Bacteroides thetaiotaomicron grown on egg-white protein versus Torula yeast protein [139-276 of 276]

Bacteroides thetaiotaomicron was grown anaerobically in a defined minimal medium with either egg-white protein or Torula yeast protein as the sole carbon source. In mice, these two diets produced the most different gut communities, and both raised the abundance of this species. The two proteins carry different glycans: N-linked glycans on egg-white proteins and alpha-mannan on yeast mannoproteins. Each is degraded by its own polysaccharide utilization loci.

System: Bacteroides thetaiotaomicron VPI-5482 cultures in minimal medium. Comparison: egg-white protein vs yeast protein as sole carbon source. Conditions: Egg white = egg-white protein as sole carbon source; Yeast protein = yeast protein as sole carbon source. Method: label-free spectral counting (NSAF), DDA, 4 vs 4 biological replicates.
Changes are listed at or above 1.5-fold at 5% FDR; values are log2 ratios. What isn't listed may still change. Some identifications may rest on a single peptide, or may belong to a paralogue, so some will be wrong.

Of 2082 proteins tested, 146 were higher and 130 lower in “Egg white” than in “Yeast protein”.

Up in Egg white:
Putative peptidoglycan binding protein (LPXTG motif) (BT_0284) — +1.7, 4/4 agree
D-ribitol-5-phosphate phosphatase (BT_0970) — +1.7, 4/4 agree
Beta-hexosaminidase (BT_4337) — +1.7, 4/4 agree
2,3-cyclic-nucleotide 2-phosphodiesterase (BT_1236) — +1.7, 4/4 agree
Ribulose-phosphate 3-epimerase (EC 5.1.3.1) (rpe) — +1.6, 4/4 agree
Glutamate dehydrogenase (BT_1973) — +1.6, 4/4 agree
Putative K(+)-stimulated pyrophosphate-energized sodium pump (hppA) — +1.6, 4/4 agree
SusD homolog (BT_0484) — +1.6, 4/4 agree
ABC transporter ATP-binding protein (BT_3839) — +1.6, 4/4 agree
Glycosyl hydrolase family 109 protein 1 (BT_4243) — +1.6, 4/4 agree
SusC homolog (BT_3958) — +1.6, 4/4 agree
Endo-beta-N-acetylglucosaminidase F1 (BT_3987) — +1.5, 4/4 agree
Neuramindase-like protein (BT_2751) — +1.5, 4/4 agree
SusD homolog (BT_0440) — +1.5, 4/4 agree
Putative acetyltransferase (BT_3688) — +1.5, 4/4 agree
Putative patatin-like protein (BT_3986) — +1.5, 4/4 agree
beta-galactosidase (EC 3.2.1.23) (Lactase) (BT_4241) — +1.5, 4/4 agree
Beta-hexosaminidase (BT_4394) — +1.5, 4/4 agree
Putative metal dependent hydrolase (BT_1578) — +1.5, 4/4 agree
Acetylornithine aminotransferase (BT_3758) — +1.4, 4/4 agree
Putative universal stress protein UspA (BT_0901) — +1.4, 4/4 agree
Putative oxidoreductase (BT_2380) — +1.4, 4/4 agree
SusD homolog (BT_4297) — +1.4, 4/4 agree
RNA polymerase ECF-type sigma factor (BT_4402) — +1.4, 4/4 agree
Glutathione peroxidase (BT_3971) — +1.4, 4/4 agree
Biotin carboxylase (EC 6.3.4.14) (Acetyl-coenzyme A carboxylase biotin carboxylase subunit A) (BT_1449) — +1.4, 4/4 agree
Putative alpha-1,2-mannosidase (BT_3990) — +1.4, 4/4 agree
Cytochrome D ubiquinol oxidase subunit I (BT_1210) — +1.4, 4/4 agree
Lipocalin-like domain-containing protein (BT_2083) — +1.4, 4/4 agree
Fer4_19 domain-containing protein (BT_1494) — +1.4, 4/4 agree
Putative NADH dehydrogenase (BT_1537) — +1.3, 4/4 agree
SusC homolog (BT_0439) — +1.3, 4/4 agree
Putative lipase (BT_2961) — +1.3, 4/4 agree
Beta-N-hexosaminidase, glycosyl hyrolase family 20 (BT_3868) — +1.3, 4/4 agree
Glycoside transferase family 2 (BT_3370) — +1.3, 4/4 agree
Putative lipoprotein (BT_2828) — +1.3, 4/4 agree
Corrinoid adenosyltransferase (BT_2760) — +1.3, 4/4 agree
DNA-binding protein (BT_0902) — +1.3, 4/4 agree
Flavin reductase-like, FMN-binding (BT_0585) — +1.3, 4/4 agree
NADH-quinone oxidoreductase subunit C/D (nuoC) — +1.3, 4/4 agree
L-Ala-D/L-Glu epimerase (BT_1313) — +1.3, 4/4 agree
Putative secreted sulfatase (BT_1624) — +1.2, 4/4 agree
Beta-mannosidase (BT_0458) — +1.2, 4/4 agree
Glucose-1-phosphate thymidylyltransferase (EC 2.7.7.24) (BT_2017) — +1.2, 4/4 agree
Propionyl-CoA carboxylase beta chain (BT_1450) — +1.2, 4/4 agree
Aldose 1-epimerase (EC 5.1.3.3) (BT_0356) — +1.2, 4/4 agree
AAA-ATPase_like domain-containing protein (BT_4293) — +1.2, 4/4 agree
Putative alanyl dipeptidyl peptidase (BT_1838) — +1.2, 4/4 agree
Cyclin-like protein (BT_1934) — +1.2, 4/4 agree
DUF4136 domain-containing protein (BT_2997) — +1.1, 4/4 agree
DUF4286 family protein (BT_1784) — +1.1, 4/4 agree
Putative phosphohydrolase, Icc family (BT_3885) — +1.0, 4/4 agree
HEAT repeat domain-containing protein (BT_1935) — +1.0, 4/4 agree
Alpha-glucan phosphorylase (BT_1100) — +1.0, 4/4 agree
Putative UDP-glucuronic acid epimerase (BT_1342) — +1.0, 4/4 agree
Antitoxin (BT_1667) — +1.0, 4/4 agree
Hexokinase type III (BT_2430) — +1.0, 4/4 agree
Ribose 5-phosphate isomerase B (BT_0346) — +1.0, 4/4 agree
PorV domain-containing protein (BT_1088) — +0.9, 4/4 agree
Biotin carboxylase (EC 6.3.4.14) (Acetyl-coenzyme A carboxylase biotin carboxylase subunit A) (BT_1915) — +0.9, 4/4 agree
2,3-bisphosphoglycerate-dependent phosphoglycerate mutase 2 (gpmA2) — +0.9, 4/4 agree
Putative dehydrogenase (BT_1575) — +0.9, 4/4 agree
histidine kinase (EC 2.7.13.3) (BT_1528) — +0.9, 4/4 agree
Probable transaldolase (tal) — +0.9, 4/4 agree
BACON domain-containing protein (BT_3244) — +0.9, 4/4 agree
O-GlcNAcase BT_4395 (BT_4395) — +0.9, 4/4 agree
Beta-hexosaminidase (BT_0459) — +0.9, 4/4 agree
N-acetyl-gamma-glutamyl-phosphate reductase (argC) — +0.8, 4/4 agree
Sigma-54 modulation protein (BT_2741) — +0.8, 4/4 agree
DUF86 domain-containing protein (BT_0167) — +0.8, 4/4 agree
2,3-bisphosphoglycerate-dependent phosphoglycerate mutase 1 (gpmA1) — +0.8, 4/4 agree
DUF4987 domain-containing protein (BT_3243) — +0.7, 4/4 agree
6-phosphogluconate dehydrogenase, decarboxylating (EC 1.1.1.44) (BT_1222) — +0.7, 4/4 agree
Citrate synthase (BT_2070) — +0.6, 4/4 agree

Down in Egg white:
Putative sugar phosphate isomerase/epimerase (BT_2156) — -1.8, 4/4 agree
3-keto-disaccharide hydrolase (BT_2157) — -1.8, 4/4 agree
Anaerobic ribonucleoside-triphosphate reductase (BT_1998) — -1.7, 4/4 agree
S-adenosylmethionine synthase (metK) — -1.6, 4/4 agree
Lipocalin-like domain-containing protein (BT_0869) — -1.5, 2/2 agree
SusC homolog (BT_3519) — -1.5, 4/4 agree
Uroporphyrinogen-III synthase HemD, putative (AB5-1_Cage1_bin.90_00587) — -1.4, 4/4 agree
Transposase (BT_1869) — -1.4, 4/4 agree
Calcium-binding protein P (BT_4563) — -1.4, 4/4 agree
Dihydrofolate reductase (EC 1.5.1.3) (BT_2048) — -1.3, 4/4 agree
Biotin biosynthesis bifunctional protein BioAB (bioB) — -1.3, 4/4 agree
Neuraminidase (BT_3686) — -1.2, 3/3 agree
Glycoside transferase family 4 (BT_2938) — -1.2, 3/3 agree
Membrane-bound lytic murein transglycosylase D presursor (BT_3999) — -1.2, 4/4 agree
Large ribosomal subunit protein uL15 (rplO) — -1.1, 4/4 agree
ThiS protein, involved in thiamine biosynthesis (BT_0653) — -1.1, 3/3 agree
Large ribosomal subunit protein uL14 (rplN) — -1.1, 4/4 agree
SusD homolog (BT_2269) — -1.1, 4/4 agree
ATP synthase subunit b (atpF) — -1.1, 4/4 agree
Putative multidrug resistance protein (BT_3904) — -1.1, 4/4 agree
DUF5018 domain-containing protein (BT_3743) — -1.1, 4/4 agree
Putative auxin-regulated protein (BT_3355) — -1.1, 4/4 agree
ATP-dependent exonuclease sbcC (BT_0245) — -1.0, 4/4 agree
Adenosylhomocysteinase (ahcY) — -1.0, 4/4 agree
ATP-dependent Clp protease proteolytic subunit (clpP) — -1.0, 4/4 agree
Large ribosomal subunit protein uL16 (rplP) — -1.0, 4/4 agree
ATP-dependent dethiobiotin synthetase BioD (EC 6.3.3.3) (DTB synthetase) (DTBS) (Dethiobiotin synthase) (bioD) — -1.0, 4/4 agree
SusC homolog (BT_2268) — -0.9, 4/4 agree
Inosine-5'-monophosphate dehydrogenase (IMP dehydrogenase) (IMPD) (IMPDH) (EC 1.1.1.205) (guaB) — -0.9, 4/4 agree
30S ribosomal protein S1 (BT_4345) — -0.9, 4/4 agree
Vitamin B12-dependent ribonucleotide reductase (EC 1.17.4.1) (BT_2145) — -0.9, 4/4 agree
Transcriptional regulator (BT_2783) — -0.9, 4/4 agree
Putative alkaline protease aprF (BT_3905) — -0.9, 4/4 agree
Small ribosomal subunit protein uS3 (rpsC) — -0.9, 4/4 agree
DUF4295 domain-containing protein (BT_0914a) — -0.8, 4/4 agree
Large ribosomal subunit protein bL34 (rpmH) — -0.8, 4/4 agree
Multifunctional fusion protein (secD) — -0.8, 4/4 agree
Large ribosomal subunit protein uL11 (rplK) — -0.8, 4/4 agree
Thiol:disulfide interchange protein (BT_1292) — -0.8, 4/4 agree
Large ribosomal subunit protein bL19 (rplS) — -0.8, 4/4 agree
50S ribosomal protein L23 (rplW) — -0.8, 4/4 agree
carbamoyl-phosphate synthase (glutamine-hydrolyzing) (EC 6.3.5.5) (Carbamoyl-phosphate synthetase ammonia chain) (BT_3866) — -0.8, 4/4 agree
Putative membrane protein (BT_2052) — -0.8, 4/4 agree
Transcription termination/antitermination protein NusG (nusG) — -0.8, 4/4 agree
Large ribosomal subunit protein uL2 (rplB) — -0.8, 4/4 agree
Large ribosomal subunit protein uL3 (rplC) — -0.8, 4/4 agree
Small ribosomal subunit protein uS13 (rpsM) — -0.8, 4/4 agree
Large ribosomal subunit protein bL28 (rpmB) — -0.7, 4/4 agree
Acetate kinase (ackA) — -0.7, 4/4 agree
50S ribosomal protein L13 (rplM) — -0.7, 4/4 agree
Small ribosomal subunit protein uS19 (rpsS) — -0.7, 4/4 agree
Large ribosomal subunit protein bL21 (rplU) — -0.7, 4/4 agree
Large ribosomal subunit protein uL5 (rplE) — -0.7, 4/4 agree
Acyl-CoA dehydrogenase (BT_1806) — -0.7, 4/4 agree
Aminopeptidase (BT_1789) — -0.7, 4/4 agree
Putative phospho-2-dehydro-3-deoxyheptonate aldolase/chorismate mutase (BT_3934) — -0.7, 4/4 agree
Electron transfer flavoprotein beta-subunit (BT_1804) — -0.7, 4/4 agree
Small ribosomal subunit protein uS17A (rpsQ1) — -0.6, 4/4 agree
Outer membrane chaperone Skp (OmpH) (BT_1613) — -0.6, 4/4 agree
Polyribonucleotide nucleotidyltransferase (pnp) — -0.6, 4/4 agree
Large ribosomal subunit protein uL18 (rplR) — -0.6, 4/4 agree
ATP synthase subunit alpha (atpA) — -0.6, 4/4 agree
DNA-directed RNA polymerase subunit beta' (rpoC) — -0.6, 4/4 agree
Elongation factor P (efp) — -0.6, 4/4 agree